INTS9 (Integrator complex subunit 9), Homo sapiens (entries 1 to 201 of 402)

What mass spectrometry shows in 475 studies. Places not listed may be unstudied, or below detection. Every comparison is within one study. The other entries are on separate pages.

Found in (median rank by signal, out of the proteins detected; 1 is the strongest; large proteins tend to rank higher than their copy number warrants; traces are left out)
* soleus muscle; no. 440 of 5800 (1 study)
* Merkel cell carcinoma xenograft tumor (Homo sapiens with Mus musculus); no. 1800 of 11000 (1 study)
* skeletal muscle fibers; no. 960 of 2800 (2 studies, 320 to 1600)
* embryoid bodies; no. 1900 of 7200 (1 study)
* HEK293T cells (Homo sapiens with Severe acute respiratory syndrome coronavirus 2); no. 1700 of 5200 (1 study)
* HEK293 Flp-In cells; no. 2100 of 8400 (1 study)
* KYSE-270 cells; no. 2100 of 8300 (1 study)
* OV81.2 cells; no. 2000 of 7200 (1 study)
* HMy2.C1R cells; no. 2100 of 7700 (1 study)
* D283 Med cells; no. 2500 of 9600 (1 study)
* blastocyst; no. 2000 of 5800 (1 study)
* OCI-Ly1 cells; no. 2400 of 7900 (1 study)
* hESC-derived organoids; no. 2300 of 7200 (1 study)
* MEL202 R625G-DEG cells; no. 2400 of 7900 (1 study)
* NIH:OVCAR-3 cells; no. 1900 of 4900 (1 study)
* fibroblasts (Homo sapiens with Human betaherpesvirus 5); no. 2300 of 6900 (1 study)
* lymphoma cell lines; no. 2700 of 9100 (1 study)
* fibroblasts (Homo sapiens with Murine respirovirus); no. 2400 of 7300 (1 study)
* MO3.13 cells; no. 1400 of 2400 (2 studies, 960 to 1900)
* PEO1 cells; no. 2300 of 6300 (1 study)
* renal proximal tubular epithelial cells (Homo sapiens with BK polyomavirus); no. 2500 of 7500 (1 study)
* MelJuSo cells; no. 2400 of 6700 (1 study)
* MOLT-4 cells; no. 2300 of 6100 (1 study)
* urothelial cells; no. 2600 of 7500 (1 study)
* renal proximal tubular epithelial cells; no. 2600 of 7500 (1 study)
* Jurkat cells; no. 2400 of 6500 (14 studies, middle half 1800 to 3300)
* urothelial cells (Homo sapiens with BK polyomavirus); no. 2600 of 7500 (1 study)
* LM2 cells; no. 2600 of 7400 (1 study)
* OV231 cells; no. 2600 of 7200 (1 study)
* SUM159PT cells; no. 2500 of 6400 (3 studies, 2400 to 3600)
* HLE-B3 cells; no. 2100 of 4600 (1 study)
* OVCAR-3 cells; no. 2900 of 8700 (2 studies, 1600 to 4200)
* TIG-3 cells; no. 2600 of 6700 (1 study)
* IGROV1 cells; no. 2300 of 5200 (1 study)
* RC-K8 cells; no. 2800 of 7800 (1 study)
* acute myeloid leukemia cells; no. 2100 of 4300 (1 study)
* A673 cells; no. 2500 of 6300 (1 study)
* K562 cells; no. 2600 of 6900 (17 studies, middle half 2400 to 3700)
* giant cell tumor of bone cells; no. 2700 of 7000 (1 study)
* Flp-In 293 cells; no. 2800 of 7700 (1 study)
* T-ALL cells; no. 2800 of 7500 (1 study)
* embryonic stem cells; no. 2800 of 7200 (5 studies, 2600 to 4500)
* TEX cells; no. 2700 of 6800 (1 study)
* NCI-H660 cells; no. 3200 of 9500 (1 study)
* HFFF-TERT fibroblasts (Homo sapiens with Human betaherpesvirus 5); no. 2700 of 7000 (2 studies)
* Ewing sarcoma xenograft tumors (Homo sapiens with Mus musculus); no. 2500 of 5600 (1 study)
* SK-N-BE(2) cells (Homo sapiens with Human alphaherpesvirus 3); no. 2500 of 5600 (1 study)
* MDA-MB-231-LM2 cells; no. 2500 of 5600 (1 study)
* THP-1 macrophages (Homo sapiens with Vaccinia virus); no. 2900 of 7200 (1 study)
* OVCAR-8 cells; no. 2800 of 6600 (1 study)
* A431 cells; no. 3100 of 8000 (2 studies, 1900 to 4300)
* ES-2 cells; no. 2400 of 4800 (1 study)
* neural stem cells; no. 3200 of 8400 (2 studies)
* U2OS cells; no. 3000 of 7000 (10 studies, middle half 2300 to 3500)
* SU.86.86 cells; no. 3200 of 7900 (1 study)
* fibroblasts; no. 3100 of 7300 (3 studies, 2500 to 3800)
* lentoid bodies; no. 3400 of 8700 (1 study)
* ALL-SIL cells; no. 2100 of 3300 (1 study)
* cholangiocytes; no. 3100 of 7500 (1 study)
* 1321N1 cells; no. 3800 of 11000 (1 study)
* CD34+ hematopoietic stem/progenitor cells; no. 3100 of 7000 (1 study)
* HCT116 cells; no. 2900 of 6300 (21 studies, middle half 2600 to 3200)
* OVSAHO cells; no. 2600 of 5000 (1 study)
* bone marrow plasma cells; no. 2800 of 5900 (1 study)
* osteosarcoma cells; no. 3100 of 7100 (1 study)
* HaCaT cells (Homo sapiens with Human alphaherpesvirus 1); no. 2800 of 5800 (1 study)
* THP-1 cells; no. 2900 of 6100 (9 studies, middle half 2700 to 3300)
* PSN1 cells; no. 3500 of 8900 (1 study)
* KM12 cells; no. 3000 of 6700 (1 study)
* A549 cells; no. 3200 of 7300 (18 studies, middle half 3000 to 4300)
* COR-L24 cells; no. 3400 of 8500 (1 study)
* NCI-H1568 cells; no. 3200 of 7200 (1 study)
* Huh7 cells (Homo sapiens with MERS coronavirus); no. 3100 of 6900 (1 study)
* SH-SY5Y cells; no. 3200 of 7500 (11 studies, middle half 2900 to 3900)
* RH36 cells; no. 2400 of 4300 (1 study)
* SK-N-BE(2) cells; no. 3100 of 6600 (2 studies, 2400 to 3700)
* 293T cells (Homo sapiens with Severe acute respiratory syndrome coronavirus 2); no. 3300 of 7600 (1 study)
* 293T cells; no. 3300 of 7600 (1 study)
* Ramos cells; no. 3100 of 6600 (3 studies, 2800 to 3500)
* AMO-1 cells; no. 2800 of 5300 (1 study)
* Huh7 cells (Homo sapiens with Severe acute respiratory syndrome coronavirus 2); no. 3300 of 7600 (1 study)
* A375R cells; no. 2900 of 5600 (1 study)
* SW1463 cells; no. 3600 of 8600 (1 study)
* K029A cells; no. 3100 of 6600 (1 study)
* HFFF2 cells (Homo sapiens with Human betaherpesvirus 5); no. 3200 of 6800 (1 study)
* bladder cancer cell lines; no. 2700 of 4900 (1 study)
* skeletal muscle; no. 2700 of 5100 (1 study)
* MOLM-13 cells; no. 3400 of 7600 (2 studies, 3200 to 3600)
* Flp-In T-REx 293 cells; no. 3500 of 8300 (1 study)
* bone marrow mesenchymal stem cells; no. 3200 of 7100 (1 study)
* ARPE-19 cells; no. 3500 of 8300 (1 study)
* MAST109 cells; no. 3600 of 8700 (1 study)
* mesangial cells; no. 3200 of 6800 (1 study)
* CCRF-CEM cells; no. 2400 of 3600 (1 study)
* U1 cells (Homo sapiens with Human immunodeficiency virus 1); no. 3100 of 6400 (1 study)
* THP-1 macrophages; no. 2900 of 5600 (3 studies, 1500 to 3300)
* HT-1080 cells; no. 3600 of 8500 (2 studies, 3500 to 3800)
* MEG-01 cells; no. 3400 of 7300 (2 studies, 2500 to 4200)
* Huh7 cells; no. 3400 of 7600 (7 studies, 2900 to 5300)
* MV4-11 cells; no. 3200 of 6700 (5 studies, 2000 to 3800)
* OCI-AML5 cells; no. 3000 of 5900 (1 study)
* pluripotent stem cells; no. 3000 of 5600 (1 study)
* A549 cells (Homo sapiens with Human adenovirus C serotype 5); no. 3000 of 5600 (1 study)
* SCaBER cells; no. 2900 of 5400 (1 study)
* HAP1 cells; no. 3300 of 7100 (10 studies, middle half 2600 to 3400)
* peripheral blood leukemia cells; no. 3000 of 5600 (3 studies, 2900 to 3100)
* iPSC-derived dopaminergic neurons; no. 3700 of 8800 (1 study)
* MDA-MB-468 cells; no. 3200 of 6700 (3 studies, 2600 to 5200)
* KM12C cells; no. 3300 of 6800 (1 study)
* OCI-AML2 cells; no. 3100 of 6100 (1 study)
* iPSC-derived cardiomyocytes; no. 3200 of 6500 (3 studies, 2700 to 4100)
* cervical squamous cell carcinoma cells; no. 3200 of 6300 (1 study)
* BE(2)-C cells; no. 3400 of 7400 (1 study)
* A375 cells; no. 3200 of 6200 (9 studies, middle half 3000 to 4000)
* RD cells; no. 3500 of 7700 (2 studies, 2500 to 4500)
* kidney tubular epithelial cells; no. 3800 of 9200 (1 study)
* induced pluripotent stem cells; no. 3500 of 7800 (12 studies, middle half 3100 to 4200)
* UT-7 cells; no. 3100 of 5900 (1 study)
* iPSC-derived macrophages; no. 3800 of 9100 (1 study)
* MCF10A cells; no. 3400 of 7200 (5 studies, 2300 to 5100)
* SD-1 cells; no. 3100 of 5700 (1 study)
* mesenchymal stem cells; no. 3400 of 6900 (2 studies, 2500 to 4300)
* A2780 cells; no. 3500 of 7300 (3 studies, 2300 to 3700)
* OCI-AML3 cells; no. 3200 of 6000 (1 study)
* 143B cells; no. 2700 of 4500 (1 study)
* Caco-2 cells; no. 3500 of 7400 (1 study)
* HFFF-TERT fibroblasts (Homo sapiens with human cytomegalovirus); no. 3500 of 7300 (1 study)
* RKO cells; no. 3300 of 6500 (6 studies, 2300 to 3700)
* LS180 cells; no. 4300 of 11000 (1 study)
* SK-BR-3 cells; no. 3100 of 5600 (1 study)
* iPSC-derived endothelial cells; no. 3400 of 6700 (1 study)
* BT-474 cells; no. 3200 of 6100 (3 studies, 2200 to 4000)
* EOL-1 cells; no. 3100 of 5900 (1 study)
* SIG-M5 cells; no. 3100 of 5800 (1 study)
* glioma stem cells; no. 3800 of 8500 (2 studies, 3700 to 3800)
* JeKo-1 cells; no. 3100 of 5500 (1 study)
* Mast97 cells; no. 3800 of 8700 (1 study)
* HMC3 cells; no. 3700 of 8100 (2 studies, 2600 to 4800)
* MCF-7 cells; no. 3600 of 7400 (13 studies, middle half 3000 to 4000)
* Caco-2 cells (Homo sapiens with Severe acute respiratory syndrome coronavirus 2); no. 3600 of 7400 (1 study)
* NALM-6 cells; no. 3700 of 8100 (1 study)
* BT-549 cells; no. 3500 of 7200 (2 studies, 3400 to 3700)
* ME-1 cells; no. 3200 of 5800 (1 study)
* MM.1S cells; no. 3400 of 6800 (5 studies, 3000 to 3600)
* MIA PaCa-2 cells; no. 3400 of 6500 (6 studies, 2400 to 4100)
* RS4;11 cells; no. 3200 of 5800 (1 study)
* CD4+ T cells; no. 3700 of 7700 (2 studies, 3600 to 3800)
* CD4+CCR6+ T cells; no. 3000 of 5000 (1 study)
* HL-60 cells; no. 3200 of 5800 (2 studies, 3100 to 3200)
* HCT-15 cells; no. 3100 of 5400 (1 study)
* SW480 cells; no. 3800 of 8200 (4 studies, 3000 to 4100)
* Kasumi-1 cells; no. 3200 of 5900 (1 study)
* foreskin fibroblasts; no. 3600 of 7200 (1 study)
* PL-21 cells; no. 3200 of 5700 (1 study)
* peripheral blood leukocytes; no. 2700 of 4100 (1 study)
* skin organoid epidermis; no. 3500 of 7100 (1 study)
* breast tumor; no. 2900 of 4600 (1 study)
* stem cell-derived cerebral organoids; no. 3200 of 5600 (1 study)
* neural progenitor cells; no. 3600 of 7300 (3 studies, 1900 to 3900)
* QBI-293 cells; no. 3500 of 7000 (1 study)
* Huh7 xenograft tumor (Homo sapiens with Mus musculus); no. 2800 of 4400 (1 study)
* MM6 cells; no. 3300 of 5900 (1 study)
* leukemic stem/progenitor cells; no. 3800 of 7800 (1 study)
* KG-1a cells; no. 3300 of 6000 (1 study)
* NB4 cells; no. 3300 of 6000 (1 study)
* LS1034 cells; no. 3800 of 7900 (1 study)
* CD34+ bone marrow cells; no. 2700 of 4100 (1 study)
* KBM-7 cells; no. 3700 of 7500 (1 study)
* HFFF-TERT fibroblasts; no. 3600 of 6900 (2 studies, 3500 to 3600)
* SK-MEL-147 cells; no. 3800 of 8000 (1 study)
* AML cells; no. 3300 of 5800 (4 studies, 1100 to 4500)
* HEK293T cells; no. 3700 of 7200 (19 studies, middle half 2700 to 4000)
* SNU-C5 cells (Homo sapiens with Escherichia coli); no. 4100 of 9100 (1 study)
* U937 cells; no. 3200 of 5400 (6 studies, 1900 to 3600)
* H460 cells; no. 3500 of 6500 (1 study)
* UM-UC-3 cells; no. 3100 of 5200 (1 study)
* naive T cells; no. 3200 of 5400 (1 study)
* HFFF-TERT fibroblasts (Homo sapiens with Vaccinia virus); no. 3600 of 6900 (2 studies, 3600 to 3700)
* SK-MEL-2 cells; no. 3900 of 8000 (1 study)
* T24 cells; no. 3800 of 7700 (2 studies, 3500 to 4100)
* SW620 cells; no. 3600 of 6800 (3 studies, 2900 to 3900)
* DU145 cells; no. 3400 of 6000 (1 study)
* KCNR cells; no. 4100 of 8700 (1 study)
* HT-29 cells; no. 4000 of 8300 (4 studies, 740 to 4800)
* colon organoids; no. 3800 of 7500 (1 study)
* ML-2 cells; no. 3400 of 5800 (1 study)
* colorectal cancer organoids; no. 3500 of 6300 (2 studies, 3000 to 4000)
* SNU-C5 cells; no. 4000 of 8000 (1 study)
* PLB-985 cells; no. 3400 of 5900 (1 study)
* iPSC-derived cardiac cells; no. 3700 of 6800 (1 study)
* organotypic epidermis; no. 3600 of 6700 (1 study)
* LNCaP cells; no. 3600 of 6400 (4 studies, 3000 to 3900)
* HepG2 cells; no. 3900 of 7700 (13 studies, middle half 3400 to 4300)
* dermal microvascular endothelial cells; no. 3700 of 6700 (2 studies, 3200 to 4100)
* brain endothelial cells; no. 4100 of 8500 (1 study)
* colon cancer cells; no. 3500 of 6100 (1 study)
* T2 cells; no. 3100 of 4700 (1 study)
* SET-2 cells; no. 3500 of 5900 (1 study)
* JHOC-5 cells; no. 3700 of 6900 (2 studies, 2800 to 4700)
* trophectoderm-like cells; no. 4200 of 8600 (1 study)
* memory T cells; no. 3400 of 5500 (1 study)